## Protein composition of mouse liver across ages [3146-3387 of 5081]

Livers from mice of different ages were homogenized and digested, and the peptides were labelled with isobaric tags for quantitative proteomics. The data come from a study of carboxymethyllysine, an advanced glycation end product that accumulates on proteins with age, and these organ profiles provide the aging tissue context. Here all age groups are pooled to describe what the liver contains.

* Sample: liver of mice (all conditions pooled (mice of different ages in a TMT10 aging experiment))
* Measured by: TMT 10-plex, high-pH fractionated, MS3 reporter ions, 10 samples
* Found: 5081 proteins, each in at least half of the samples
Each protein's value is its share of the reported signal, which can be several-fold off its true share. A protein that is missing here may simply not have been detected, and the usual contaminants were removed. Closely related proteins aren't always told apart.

rank	gene	protein_name	share (ppm)
3146	Dctn3	Dynactin subunit 3	13
3147	Tapbpl	Tapasin-related protein	13
3148	Erbin	Erbin	13
3149	Kpna2	Importin subunit alpha-1	13
3150	Lsm4	U6 snRNA-associated Sm-like protein LSm4	13
3151	Creb1	Cyclic AMP-responsive element-binding protein 1	13
3152	Slc31a1	High affinity copper uptake protein 1	13
3153	Vcam1	Vascular cell adhesion protein 1	13
3154	Ctnnbl1	Beta-catenin-like protein 1	13
3155	Mob2	MOB kinase activator 2	13
3156	Parvb	Beta-parvin	13
3157	Pias3	E3 SUMO-protein ligase PIAS3	13
3158	Bin1	Myc box-dependent-interacting protein 1	13
3159	Saraf	Store-operated calcium entry-associated regulatory factor	13
3160	Prmt5	Protein arginine N-methyltransferase 5	13
3161	Strn	Striatin	13
3162	Larp4	La-related protein 4	13
3163	Ptpn23	Tyrosine-protein phosphatase non-receptor type 23	13
3164	Trmt112	Multifunctional methyltransferase subunit TRM112-like protein	13
3165	Comtd1	Catechol O-methyltransferase domain-containing protein 1	13
3166	Nup88	Nuclear pore complex protein Nup88	13
3167	Ltn1	E3 ubiquitin-protein ligase listerin	13
3168	Tbc1d15	TBC1 domain family member 15	13
3169	Dnajc1	DnaJ homolog subfamily C member 1	13
3170	Agmo	Alkylglycerol monooxygenase	13
3171	Micos13	MICOS complex subunit MIC13	13
3172	Nt5c2	Cytosolic purine 5'-nucleotidase	13
3173	Eml3	Echinoderm microtubule-associated protein-like 3	13
3174	Ifih1	Interferon-induced helicase C domain-containing protein 1	13
3175	Cryzl1	Quinone oxidoreductase-like protein 1	13
3176	Myo1f	Unconventional myosin-If	13
3177	Arhgap35	Rho GTPase-activating protein 35	13
3178	Stx8	Syntaxin-8	12
3179	Prkaa2	5'-AMP-activated protein kinase catalytic subunit alpha-2	12
3180	Mrps33	Small ribosomal subunit protein mS33	12
3181	Ptpn1	Tyrosine-protein phosphatase non-receptor type 1	12
3182	Tapt1	Transmembrane anterior posterior transformation protein 1	12
3183	Tcf25	Ribosome quality control complex subunit TCF25	12
3184	Ogt	UDP-N-acetylglucosamine--peptide N-acetylglucosaminyltransferase 110 kDa subunit	12
3185	Tcof1	Treacle protein	12
3186	Atpaf1	ATP synthase mitochondrial F1 complex assembly factor 1	12
3187	Pelo	Protein pelota homolog	12
3188	Abhd15	Protein ABHD15	12
3189	Dmac1	Distal membrane-arm assembly complex protein 1	12
3190	Erlec1	Endoplasmic reticulum lectin 1	12
3191	Pepd	Xaa-Pro dipeptidase	12
3192	Hopx	Homeodomain-only protein	12
3193	Hdgfl3	Hepatoma-derived growth factor-related protein 3	12
3194	Exosc5	Exosome complex component RRP46	12
3195	Hnf4a	Hepatocyte nuclear factor 4-alpha	12
3196	Mtres1	Mitochondrial transcription rescue factor 1	12
3197	Cetn2	Centrin-2	12
3198	Sdhaf2	Succinate dehydrogenase assembly factor 2, mitochondrial	12
3199	Lrrc57	Leucine-rich repeat-containing protein 57	12
3200	Aqp9	Aquaporin-9	12
3201	Relch	RAB11-binding protein RELCH	12
3202	Prpf3	U4/U6 small nuclear ribonucleoprotein Prp3	12
3203	Rbm26	RNA-binding protein 26	12
3204	Serpina3m	Serine protease inhibitor A3M	12
3205	Gatb	Glutamyl-tRNA(Gln) amidotransferase subunit B, mitochondrial	12
3206	Cbx5	Chromobox protein homolog 5	12
3207	Cfd	Complement factor D	12
3208	Vamp7	Vesicle-associated membrane protein 7	12
3209	Trappc12	Trafficking protein particle complex subunit 12	12
3210	Znf638	Zinc finger protein 638	12
3211	Rabgap1l/Rabgap1	Rab GTPase-activating protein 1-like	12
3212	Miga2	Mitoguardin 2	12
3213	Fam210b	Protein FAM210B, mitochondrial	12
3214	Fhad1/Rpl35	Forkhead-associated domain-containing protein 1	12
3215	Ptgs1	Prostaglandin G/H synthase 1	12
3216	Mlxipl	Carbohydrate-responsive element-binding protein	12
3217	Stk3	Serine/threonine-protein kinase 3	12
3218	Rbm4	RNA-binding protein 4	12
3219	Niban1	Protein Niban 1	12
3220	Yipf5	Protein YIPF5	12
3221	Derl2	Derlin-2	12
3222	Etnk1	Ethanolamine kinase 1	12
3223	Fam50a	Protein FAM50A	12
3224	Mgat2	Alpha-1,6-mannosyl-glycoprotein 2-beta-N-acetylglucosaminyltransferase	12
3225	Psmb10	Proteasome subunit beta type-10	12
3226	Ptp4a1	Protein tyrosine phosphatase type IVA 1	12
3227	Sh3bgrl3	SH3 domain-binding glutamic acid-rich-like protein 3	12
3228	Trappc11	Trafficking protein particle complex subunit 11	12
3229	Cd5l	CD5 antigen-like	12
3230	Aspa	Aspartoacylase	12
3231	Aif1	Allograft inflammatory factor 1	12
3232	Mrpl2	Large ribosomal subunit protein uL2m	12
3233	Hnrnpa0	Heterogeneous nuclear ribonucleoprotein A0	12
3234	Acot2	Acyl-coenzyme A thioesterase 2, mitochondrial	12
3235	Marcksl1	MARCKS-related protein	12
3236	Rwdd4	RWD domain-containing protein 4	12
3237	Snw1	SNW domain-containing protein 1	12
3238	Cwc15	Spliceosome-associated protein CWC15 homolog	12
3239	Ciao3	Cytosolic iron-sulfur assembly component 3	12
3240	Ptpmt1	Phosphatidylglycerophosphatase and protein-tyrosine phosphatase 1	12
3241	Pex11g	Peroxisomal membrane protein 11C	12
3242	Mtr	Methionine synthase	12
3243	Aup1	Lipid droplet-regulating VLDL assembly factor AUP1	12
3244	Gpat4	Glycerol-3-phosphate acyltransferase 4	12
3245	Q9CRC3	UPF0235 protein C15orf40 homolog	12
3246	Stxbp1	Syntaxin-binding protein 1	12
3247	Cog7	Conserved oligomeric Golgi complex subunit 7	12
3248	Rcc1	Regulator of chromosome condensation	12
3249	Zfyve1	Zinc finger FYVE domain-containing protein 1	12
3250	Ttc1	Tetratricopeptide repeat protein 1	11
3251	Tomm5	Mitochondrial import receptor subunit TOM5 homolog	11
3252	Babam2	BRISC and BRCA1-A complex member 2	11
3253	Paf1	RNA polymerase II-associated factor 1 homolog	11
3254	Tspan31	Tetraspanin-31	11
3255	Pald1	Paladin	11
3256	Chchd2	Coiled-coil-helix-coiled-coil-helix domain-containing protein 2	11
3257	Fnta	Protein farnesyltransferase/geranylgeranyltransferase type-1 subunit alpha	11
3258	Ankzf1	tRNA endonuclease ANKZF1	11
3259	Myh6/Myh11/Myh9/…	Myosin-6	11
3260	Pdcd11	Protein RRP5 homolog	11
3261	Ciao1	Probable cytosolic iron-sulfur protein assembly protein CIAO1	11
3262	Dysf/Myof	Dysferlin	11
3263	Alg9	Alpha-1,2-mannosyltransferase ALG9	11
3264	Lyar	Cell growth-regulating nucleolar protein	11
3265	Rhot2	Mitochondrial Rho GTPase 2	11
3266	Tmem254	Transmembrane protein 254	11
3267	Acsm2	Acyl-coenzyme A synthetase ACSM2, mitochondrial	11
3268	Sirt2	NAD-dependent protein deacetylase sirtuin-2	11
3269	Slc25a25	Mitochondrial adenyl nucleotide antiporter SLC25A25	11
3270	Fastkd2	FAST kinase domain-containing protein 2, mitochondrial	11
3271	Bles03	UPF0696 protein C11orf68 homolog	11
3272	Q8VE95	UPF0598 protein C8orf82 homolog	11
3273	Cmc2	COX assembly mitochondrial protein 2 homolog	11
3274	Pak1/Pak2	Serine/threonine-protein kinase PAK 1	11
3275	Tmem126b	Complex I assembly factor TMEM126B, mitochondrial	11
3276	Abhd12	Lysophosphatidylserine lipase ABHD12	11
3277	Eipr1	EARP and GARP complex-interacting protein 1	11
3278	Prp4k	Serine/threonine-protein kinase PRP4 homolog	11
3279	Aars2	Alanine--tRNA ligase, mitochondrial	11
3280	Lcat	Phosphatidylcholine-sterol acyltransferase	11
3281	Mrpl16	Large ribosomal subunit protein uL16m	11
3282	Arrb2	Beta-arrestin-2	11
3283	Mtfp1	Mitochondrial fission process protein 1	11
3284	Otud4	OTU domain-containing protein 4	11
3285	Pisd	Phosphatidylserine decarboxylase proenzyme, mitochondrial	11
3286	F9	Coagulation factor IX	11
3287	Trmt6	tRNA (adenine(58)-N(1))-methyltransferase non-catalytic subunit TRM6	11
3288	Shfl	Shiftless antiviral inhibitor of ribosomal frameshifting protein homolog	11
3289	Igf2r	Cation-independent mannose-6-phosphate receptor	11
3290	Caskin2/Lsm7	Caskin-2	11
3291	Stx17	Syntaxin-17	11
3292	Htt	Huntingtin	11
3293	Trip12	E3 ubiquitin-protein ligase TRIP12	11
3294	Stat2	Signal transducer and activator of transcription 2	11
3295	Mcm6	DNA replication licensing factor MCM6	11
3296	Enpp3	Ectonucleotide pyrophosphatase/phosphodiesterase family member 3	11
3297	Emd	Emerin	11
3298	Ctbs	Di-N-acetylchitobiase	11
3299	Pi4k2a	Phosphatidylinositol 4-kinase type 2-alpha	11
3300	Cox20	Cytochrome c oxidase assembly protein COX20, mitochondrial	11
3301	Pde2a	cGMP-dependent 3',5'-cyclic phosphodiesterase	11
3302	Cnot3	CCR4-NOT transcription complex subunit 3	11
3303	Sra1	Steroid receptor RNA activator 1	11
3304	Elovl5	Very long chain fatty acid elongase 5	11
3305	Sdhaf4	Succinate dehydrogenase assembly factor 4, mitochondrial	11
3306	Cadm1	Cell adhesion molecule 1	11
3307	Rbm10	RNA-binding protein 10	11
3308	Sec16b	Protein transport protein Sec16B	11
3309	Stam2	Signal transducing adapter molecule 2	11
3310	Use1	Vesicle transport protein USE1	11
3311	Ifitm3	Interferon-induced transmembrane protein 3	11
3312	Psme3ip1	PSME3-interacting protein	11
3313	Gbp1/Gbp2	Guanylate-binding protein 1	11
3314	Slc25a16	Solute carrier family 25 member 16	11
3315	Pin4	Peptidyl-prolyl cis-trans isomerase NIMA-interacting 4	11
3316	Lamtor5	Ragulator complex protein LAMTOR5	11
3317	Nhp2	H/ACA ribonucleoprotein complex subunit 2	11
3318	Slc7a2	Cationic amino acid transporter 2	11
3319	Mctp2	Multiple C2 and transmembrane domain-containing protein 2	11
3320	Trmt5	tRNA (guanine(37)-N(1))-methyltransferase	11
3321	Clec3b	Tetranectin	11
3322	Kras	GTPase KRas	11
3323	Timm8b	Mitochondrial import inner membrane translocase subunit Tim8 B	11
3324	Skt	Sickle tail protein	11
3325	Nup85	Nuclear pore complex protein Nup85	11
3326	Pitpnc1	Cytoplasmic phosphatidylinositol transfer protein 1	11
3327	Ppp1cb	Serine/threonine-protein phosphatase PP1-beta catalytic subunit	11
3328	Hspbp1	Hsp70-binding protein 1	11
3329	Wbp11	WW domain-binding protein 11	11
3330	Clptm1l	Lipid scramblase CLPTM1L	11
3331	Oxa1l	Mitochondrial inner membrane protein OXA1L	11
3332	Mark3/Mark2	MAP/microtubule affinity-regulating kinase 3	11
3333	Tbl1xr1	F-box-like/WD repeat-containing protein TBL1XR1	11
3334	Ube2g1	Ubiquitin-conjugating enzyme E2 G1	11
3335	Znf326	DBIRD complex subunit ZNF326	11
3336	Snx27	Sorting nexin-27	11
3337	C4bpa	C4b-binding protein	11
3338	Ndufaf7	Protein arginine methyltransferase NDUFAF7, mitochondrial	11
3339	Rarres2	Retinoic acid receptor responder protein 2	10
3340	F5	Coagulation factor V	10
3341	Rab4b	Ras-related protein Rab-4B	10
3342	Selenop	Selenoprotein P	10
3343	Dtymk	Thymidylate kinase	10
3344	Nup210	Nuclear pore membrane glycoprotein 210	10
3345	Mrps18a	Large ribosomal subunit protein mL66	10
3346	Bax	Apoptosis regulator BAX	10
3347	Grsf1	G-rich sequence factor 1	10
3348	Tubal3	Tubulin alpha chain-like 3	10
3349	Polr2b	DNA-directed RNA polymerase II subunit RPB2	10
3350	Arpin	Arpin	10
3351	Dennd5b	DENN domain-containing protein 5B	10
3352	Txlng	Gamma-taxilin	10
3353	Babam1	BRISC and BRCA1-A complex member 1	10
3354	Stub1	E3 ubiquitin-protein ligase CHIP	10
3355	Pex26	Peroxisome assembly protein 26	10
3356	Fbln1	Fibulin-1	10
3357	Ppp4c	Serine/threonine-protein phosphatase 4 catalytic subunit	10
3358	Mocs3	Adenylyltransferase and sulfurtransferase MOCS3	10
3359	Strn3	Striatin-3	10
3360	Dapk2	Death-associated protein kinase 2	10
3361	Cdkn2aip	CDKN2A-interacting protein	10
3362	Rex1bd	Required for excision 1-B domain-containing protein	10
3363	Rmc1	Regulator of MON1-CCZ1 complex	10
3364	Itgav	Integrin alpha-V	10
3365	Ttc39b	Tetratricopeptide repeat protein 39B	10
3366	Vps13a	Intermembrane lipid transfer protein VPS13A	10
3367	Sf3b4	Splicing factor 3B subunit 4	10
3368	Slirp	SRA stem-loop-interacting RNA-binding protein, mitochondrial	10
3369	Timm29	Mitochondrial import inner membrane translocase subunit Tim29	10
3370	Ngp	Neutrophilic granule protein	10
3371	Cep112	Centrosomal protein of 112 kDa	10
3372	Hook2	Protein Hook homolog 2	10
3373	Kif1c	Kinesin-like protein KIF1C	10
3374	Poglut1	Protein O-glucosyltransferase 1	10
3375	Nup50	Nuclear pore complex protein Nup50	10
3376	Col1a1	Collagen alpha-1(I) chain	10
3377	Polr2c	DNA-directed RNA polymerase II subunit RPB3	10
3378	Ssrp1	FACT complex subunit SSRP1	10
3379	Cherp	Calcium homeostasis endoplasmic reticulum protein	10
3380	Fabp7	Fatty acid-binding protein, brain	10
3381	Ppp4r2	Serine/threonine-protein phosphatase 4 regulatory subunit 2	10
3382	Sptlc2	Serine palmitoyltransferase 2	10
3383	Prkg1	cGMP-dependent protein kinase 1	10
3384	Tax1bp3	Tax1-binding protein 3	10
3385	Snx7	Sorting nexin-7	10
3386	Hmgn2	Non-histone chromosomal protein HMG-17	10
3387	Mrps24	Small ribosomal subunit protein uS3m	10